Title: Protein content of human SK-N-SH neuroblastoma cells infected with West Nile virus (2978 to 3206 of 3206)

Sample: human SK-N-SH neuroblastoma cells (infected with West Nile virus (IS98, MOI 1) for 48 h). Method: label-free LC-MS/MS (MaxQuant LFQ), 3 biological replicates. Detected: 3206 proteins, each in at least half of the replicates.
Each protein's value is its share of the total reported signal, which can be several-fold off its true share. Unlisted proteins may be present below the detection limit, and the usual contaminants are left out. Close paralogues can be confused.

- HEATR6 – HEAT repeat-containing protein 6: 6.4 ppm
- CNST – Consortin: 6.3 ppm
- RBM34 – RNA-binding protein 34: 6.2 ppm
- ALMS1 – Centrosome-associated protein ALMS1: 6.2 ppm
- PPP1R13L – RelA-associated inhibitor: 6.2 ppm
- VPS33A – Vacuolar protein sorting-associated protein 33A: 6.1 ppm
- TRIP12 – E3 ubiquitin-protein ligase TRIP12: 6.1 ppm
- POLA2 – DNA polymerase alpha subunit B: 6.1 ppm
- TMX2 – Thioredoxin-related transmembrane protein 2: 6.1 ppm
- COMMD8 – COMM domain-containing protein 8: 6.1 ppm
- DNAAF5 – Dynein axonemal assembly factor 5: 6.1 ppm
- LPGAT1 – Acyl-CoA:lysophosphatidylglycerol acyltransferase 1: 6.1 ppm
- PPP1R10 – Serine/threonine-protein phosphatase 1 regulatory subunit 10: 6 ppm
- LGMN – Legumain: 6 ppm
- ACSF3 – Malonate--CoA ligase ACSF3, mitochondrial: 6 ppm
- RNASET2 – Ribonuclease T2: 6 ppm
- SUN2 – SUN domain-containing protein 2: 6 ppm
- MPHOSPH6 – M-phase phosphoprotein 6: 6 ppm
- ELOVL1 – Very long chain fatty acid elongase 1: 5.9 ppm
- SHOC2 – Leucine-rich repeat protein SHOC-2: 5.9 ppm
- INTS14 – Integrator complex subunit 14: 5.8 ppm
- STAT2 – Signal transducer and activator of transcription 2: 5.8 ppm
- PALS1 – Protein PALS1: 5.8 ppm
- DOHH – Deoxyhypusine hydroxylase: 5.7 ppm
- PEX14 – Peroxisomal membrane protein PEX14: 5.7 ppm
- RNF31 – E3 ubiquitin-protein ligase RNF31: 5.7 ppm
- DDR2 – Discoidin domain-containing receptor 2: 5.7 ppm
- LLPH – Protein LLP homolog: 5.7 ppm
- KIF13B – Kinesin-like protein KIF13B: 5.7 ppm
- BEND5 – BEN domain-containing protein 5: 5.6 ppm
- METTL1 – tRNA (guanine-N(7)-)-methyltransferase: 5.6 ppm
- CSNK1A1 – Casein kinase I isoform alpha: 5.6 ppm
- ATG4B – Cysteine protease ATG4B: 5.6 ppm
- KIF4A/KIF4B – Chromosome-associated kinesin KIF4A: 5.6 ppm
- FBXL18 – F-box/LRR-repeat protein 18: 5.6 ppm
- VMA22 – Vacuolar ATPase assembly protein VMA22: 5.6 ppm
- GID8 – Glucose-induced degradation protein 8 homolog: 5.6 ppm
- NXN – Nucleoredoxin: 5.5 ppm
- THUMPD3 – tRNA (guanine(6)-N(2))-methyltransferase THUMP3: 5.5 ppm
- RMDN3 – Regulator of microtubule dynamics protein 3: 5.5 ppm
- BLVRB – Flavin reductase (NADPH): 5.5 ppm
- VMP1 – Vacuole membrane protein 1: 5.5 ppm
- ABCF3 – ATP-binding cassette sub-family F member 3: 5.5 ppm
- OAS1 – 2'-5'-oligoadenylate synthase 1: 5.5 ppm
- HMG20A – High mobility group protein 20A: 5.5 ppm
- TRIM2 – Tripartite motif-containing protein 2: 5.5 ppm
- WDR33 – pre-mRNA 3' end processing protein WDR33: 5.4 ppm
- URI1 – Unconventional prefoldin RPB5 interactor 1: 5.4 ppm
- DERA – Deoxyribose-phosphate aldolase: 5.4 ppm
- AGAP3 – Arf-GAP with GTPase, ANK repeat and PH domain-containing protein 3: 5.4 ppm
- BCAR1 – Breast cancer anti-estrogen resistance protein 1: 5.4 ppm
- EPHB2 – Ephrin type-B receptor 2: 5.4 ppm
- TXNL4A – Thioredoxin-like protein 4A: 5.4 ppm
- LIG3 – DNA ligase 3: 5.4 ppm
- SGSH – N-sulphoglucosamine sulphohydrolase: 5.3 ppm
- GTF3C1 – General transcription factor 3C polypeptide 1: 5.3 ppm
- OTUD6B – Deubiquitinase OTUD6B: 5.3 ppm
- MPV17 – Mitochondrial inner membrane protein Mpv17: 5.3 ppm
- HPF1 – Histone PARylation factor 1: 5.3 ppm
- EHBP1L1 – EH domain-binding protein 1-like protein 1: 5.2 ppm
- CLASP1 – CLIP-associating protein 1: 5.2 ppm
- SCYL1 – N-terminal kinase-like protein: 5.2 ppm
- MBLAC2 – Acyl-coenzyme A thioesterase MBLAC2: 5.2 ppm
- NAXD – ATP-dependent (S)-NAD(P)H-hydrate dehydratase: 5.2 ppm
- CGGBP1 – CGG triplet repeat-binding protein 1: 5.1 ppm
- ESF1 – ESF1 homolog: 5.1 ppm
- COG2 – Conserved oligomeric Golgi complex subunit 2: 5.1 ppm
- FAM20B – Glycosaminoglycan xylosylkinase: 5.1 ppm
- MRGBP – MRG/MORF4L-binding protein: 5.1 ppm
- WDR11 – WD repeat-containing protein 11: 5.1 ppm
- NELFCD – Negative elongation factor C/D: 5.1 ppm
- PPP2R1B – Serine/threonine-protein phosphatase 2A 65 kDa regulatory subunit A beta isoform: 5.1 ppm
- GPR107 – Protein GPR107: 5.1 ppm
- BAG1 – BAG family molecular chaperone regulator 1: 5 ppm
- CMPK2 – UMP-CMP kinase 2, mitochondrial: 5 ppm
- SCOC – Short coiled-coil protein: 5 ppm
- MAOB – Amine oxidase [flavin-containing] B: 5 ppm
- PPCS – Phosphopantothenate--cysteine ligase: 4.9 ppm
- CHGB – Secretogranin-1: 4.9 ppm
- MLLT11 – Protein AF1q: 4.9 ppm
- ECE1 – Endothelin-converting enzyme 1: 4.8 ppm
- CDK2AP1 – Cyclin-dependent kinase 2-associated protein 1: 4.8 ppm
- CHD1L – Chromodomain-helicase-DNA-binding protein 1-like: 4.8 ppm
- SAAL1 – Protein SAAL1: 4.8 ppm
- OGFOD1 – Prolyl 3-hydroxylase OGFOD1: 4.8 ppm
- SPECC1 – Cytospin-B: 4.7 ppm
- OXSM – 3-oxoacyl-[acyl-carrier-protein] synthase, mitochondrial: 4.7 ppm
- ZC3HAV1L – Zinc finger CCCH-type antiviral protein 1-like: 4.7 ppm
- PLCB3 – 1-phosphatidylinositol 4,5-bisphosphate phosphodiesterase beta-3: 4.6 ppm
- BIRC6 – Dual E2 ubiquitin-conjugating enzyme/E3 ubiquitin-protein ligase BIRC6: 4.6 ppm
- EXOC1 – Exocyst complex component 1: 4.6 ppm
- HDDC2 – 5'-deoxynucleotidase HDDC2: 4.5 ppm
- PRRC1 – Protein PRRC1: 4.5 ppm
- OSBPL1A – Oxysterol-binding protein-related protein 1: 4.5 ppm
- SUDS3 – Sin3 histone deacetylase corepressor complex component SDS3: 4.5 ppm
- GALNS – N-acetylgalactosamine-6-sulfatase: 4.5 ppm
- BCL7C – B-cell CLL/lymphoma 7 protein family member C: 4.4 ppm
- GTF2B – Transcription initiation factor IIB: 4.4 ppm
- EHMT1 – Histone-lysine N-methyltransferase EHMT1: 4.4 ppm
- KDM3B – Lysine-specific demethylase 3B: 4.4 ppm
- CNOT10 – CCR4-NOT transcription complex subunit 10: 4.4 ppm
- LTN1 – E3 ubiquitin-protein ligase listerin: 4.3 ppm
- WDR70 – WD repeat-containing protein 70: 4.3 ppm
- C17orf75 – Protein Njmu-R1: 4.3 ppm
- TRAPPC4 – Trafficking protein particle complex subunit 4: 4.3 ppm
- WDR44 – WD repeat-containing protein 44: 4.3 ppm
- POSTN – Periostin: 4.2 ppm
- ASMTL – Probable bifunctional dTTP/UTP pyrophosphatase/methyltransferase protein: 4.2 ppm
- ALDH3A2 – Aldehyde dehydrogenase family 3 member A2: 4.1 ppm
- DHTKD1 – 2-oxoadipate dehydrogenase complex component E1: 4.1 ppm
- IGFBP2 – Insulin-like growth factor-binding protein 2: 4.1 ppm
- SEZ6L2 – Seizure 6-like protein 2: 4.1 ppm
- VPS13C – Intermembrane lipid transfer protein VPS13C: 4.1 ppm
- RNASEH2B – Ribonuclease H2 subunit B: 4.1 ppm
- MFN1 – Mitofusin-1: 4.1 ppm
- RBBP6 – E3 ubiquitin-protein ligase RBBP6: 4.1 ppm
- C8orf82 – UPF0598 protein C8orf82: 4.1 ppm
- GATD1 – Glutamine amidotransferase-like class 1 domain-containing protein 1: 4 ppm
- WNK1/WNK4/WNK2 – Serine/threonine-protein kinase WNK1: 4 ppm
- FUCA1 – Tissue alpha-L-fucosidase: 4 ppm
- TRIP10 – Cdc42-interacting protein 4: 4 ppm
- DDX52 – Probable ATP-dependent RNA helicase DDX52: 4 ppm
- RETREG3 – Reticulophagy regulator 3: 4 ppm
- TRAF2 – TNF receptor-associated factor 2: 3.9 ppm
- IFT27 – Intraflagellar transport protein 27 homolog: 3.9 ppm
- VPS41 – Vacuolar protein sorting-associated protein 41 homolog: 3.9 ppm
- GATAD2A – Transcriptional repressor p66-alpha: 3.9 ppm
- AAK1 – AP2-associated protein kinase 1: 3.9 ppm
- RDH13 – Retinol dehydrogenase 13: 3.8 ppm
- COG6 – Conserved oligomeric Golgi complex subunit 6: 3.8 ppm
- CHRAC1 – Chromatin accessibility complex protein 1: 3.8 ppm
- PSME4 – Proteasome activator complex subunit 4: 3.8 ppm
- PUDP – Pseudouridine-5'-phosphatase: 3.7 ppm
- PIGK – GPI-anchor transamidase: 3.7 ppm
- CDC42EP3 – Cdc42 effector protein 3: 3.7 ppm
- GTF2A1 – Transcription initiation factor IIA subunit 1: 3.7 ppm
- NSUN5 – 28S rRNA (cytosine-C(5))-methyltransferase: 3.7 ppm
- SAMD4B – Protein Smaug homolog 2: 3.7 ppm
- ALG5 – Dolichyl-phosphate beta-glucosyltransferase: 3.7 ppm
- POLR1A – DNA-directed RNA polymerase I subunit RPA1: 3.6 ppm
- ERGIC2 – Endoplasmic reticulum-Golgi intermediate compartment protein 2: 3.6 ppm
- KCMF1 – E3 ubiquitin-protein ligase KCMF1: 3.6 ppm
- GAL – Galanin peptides: 3.6 ppm
- MEIS2 – Homeobox protein Meis2: 3.6 ppm
- SETD3 – Actin-histidine N-methyltransferase: 3.5 ppm
- SLC12A9 – Solute carrier family 12 member 9: 3.5 ppm
- WASHC5 – WASH complex subunit 5: 3.5 ppm
- NISCH – Nischarin: 3.5 ppm
- AGL – Glycogen debranching enzyme: 3.5 ppm
- EIF1B – Eukaryotic translation initiation factor 1b: 3.5 ppm
- RIN1 – Ras and Rab interactor 1: 3.5 ppm
- SCFD2 – Sec1 family domain-containing protein 2: 3.4 ppm
- ASCC2 – Activating signal cointegrator 1 complex subunit 2: 3.4 ppm
- PTK2 – Focal adhesion kinase 1: 3.4 ppm
- MPG – DNA-3-methyladenine glycosylase: 3.3 ppm
- CWC22 – Pre-mRNA-splicing factor CWC22 homolog: 3.3 ppm
- GSTT2B/GSTT2 – Glutathione S-transferase theta-2B: 3.3 ppm
- RBM27 – RNA-binding protein 27: 3.3 ppm
- ETFDH – Electron transfer flavoprotein-ubiquinone oxidoreductase, mitochondrial: 3.2 ppm
- RMDN2 – Regulator of microtubule dynamics protein 2: 3.2 ppm
- RCL1 – RNA 3'-terminal phosphate cyclase-like protein: 3.2 ppm
- TRIAP1 – TP53-regulated inhibitor of apoptosis 1: 3.2 ppm
- CNTNAP1 – Contactin-associated protein 1: 3.2 ppm
- NUDT2 – Bis(5'-nucleosyl)-tetraphosphatase [asymmetrical]: 3.2 ppm
- UTP20 – Small subunit processome component 20 homolog: 3.2 ppm
- SMARCA1 – SWI/SNF-related matrix-associated actin-dependent regulator of chromatin subfamily A member 1: 3.2 ppm
- QSOX2 – Sulfhydryl oxidase 2: 3.1 ppm
- GTF2E2 – Transcription initiation factor IIE subunit beta: 3.1 ppm
- RANBP6 – Ran-binding protein 6: 3.1 ppm
- SAMD9 – Sterile alpha motif domain-containing protein 9: 3.1 ppm
- ELOVL5/LST1/KLHL33 – Very long chain fatty acid elongase 5: 3 ppm
- IRF9 – Interferon regulatory factor 9: 3 ppm
- POLR1B – DNA-directed RNA polymerase I subunit RPA2: 3 ppm
- INTS4 – Integrator complex subunit 4: 3 ppm
- LDAH – Lipid droplet-associated hydrolase: 2.9 ppm
- GNPAT – Dihydroxyacetone phosphate acyltransferase: 2.9 ppm
- PAXBP1 – PAX3- and PAX7-binding protein 1: 2.9 ppm
- SKIC3 – Superkiller complex protein 3: 2.9 ppm
- RELCH – RAB11-binding protein RELCH: 2.9 ppm
- TOP2A – DNA topoisomerase 2-alpha: 2.8 ppm
- PSMG2 – Proteasome assembly chaperone 2: 2.8 ppm
- CUL4A – Cullin-4A: 2.8 ppm
- INPP1 – Inositol polyphosphate 1-phosphatase: 2.7 ppm
- TBK1 – Serine/threonine-protein kinase TBK1: 2.7 ppm
- FZD7 – Frizzled-7: 2.7 ppm
- PANX1 – Pannexin-1: 2.6 ppm
- MICU1 – Calcium uptake protein 1, mitochondrial: 2.6 ppm
- NDEL1/NDE1 – Nuclear distribution protein nudE-like 1: 2.6 ppm
- RBM5 – RNA-binding protein 5: 2.6 ppm
- KIF1A/KIF1B – Kinesin-like protein KIF1A: 2.6 ppm
- FMR1 – Fragile X messenger ribonucleoprotein 1: 2.6 ppm
- UBR5 – E3 ubiquitin-protein ligase UBR5: 2.5 ppm
- GBF1 – Golgi-specific brefeldin A-resistance guanine nucleotide exchange factor 1: 2.5 ppm
- INTS11 – Integrator complex subunit 11: 2.5 ppm
- STRA6 – Receptor for retinol uptake STRA6: 2.4 ppm
- MSI1 – RNA-binding protein Musashi homolog 1: 2.4 ppm
- QRSL1 – Glutamyl-tRNA(Gln) amidotransferase subunit A, mitochondrial: 2.4 ppm
- MPHOSPH8 – M-phase phosphoprotein 8: 2.4 ppm
- BRAT1 – Integrator complex assembly factor BRAT1: 2.4 ppm
- ARVCF – Splicing regulator ARVCF: 2.3 ppm
- JUP – Junction plakoglobin: 2.3 ppm
- ALKBH5 – RNA demethylase ALKBH5: 2.3 ppm
- KAT7 – Histone acetyltransferase KAT7: 2.2 ppm
- WASHC4 – WASH complex subunit 4: 2.2 ppm
- WASF1 – Actin-binding protein WASF1: 2.2 ppm
- ECD – Protein ecdysoneless homolog: 2 ppm
- COG3 – Conserved oligomeric Golgi complex subunit 3: 2 ppm
- USP19 – Ubiquitin carboxyl-terminal hydrolase 19: 1.9 ppm
- AFG2B – ATPase family gene 2 protein homolog B: 1.8 ppm
- WASF2 – Actin-binding protein WASF2: 1.8 ppm
- SIX3/SIX6 – Homeobox protein SIX3: 1.8 ppm
- TASOR – Protein TASOR: 1.7 ppm
- MAPK14 – Mitogen-activated protein kinase 14: 1.7 ppm
- ATP2C1 – Calcium-transporting ATPase type 2C member 1: 1.7 ppm
- DGKA – Diacylglycerol kinase alpha: 1.6 ppm
- GXYLT1 – Glucoside xylosyltransferase 1: 1.6 ppm
- HEATR3 – HEAT repeat-containing protein 3: 1.6 ppm
- SNAP91 – Clathrin coat assembly protein AP180: 1.5 ppm
- VIPAS39 – Spermatogenesis-defective protein 39 homolog: 1.4 ppm
- SLITRK6 – SLIT and NTRK-like protein 6: 1.4 ppm
- PIGU – GPI-anchor transamidase component PIGU: 1.3 ppm
- CHMP7 – Charged multivesicular body protein 7: 1.3 ppm
- HTT – Huntingtin: 1.3 ppm
- LRSAM1 – E3 ubiquitin-protein ligase LRSAM1: 1.2 ppm
- POLD1 – DNA polymerase delta catalytic subunit: 0.96 ppm
- FANCI – Fanconi anemia group I protein: 0.94 ppm
- TTI1 – TELO2-interacting protein 1 homolog: 0.9 ppm
- IPO11 – Importin-11: 0.83 ppm
- USP4 – Ubiquitin carboxyl-terminal hydrolase 4: 0.69 ppm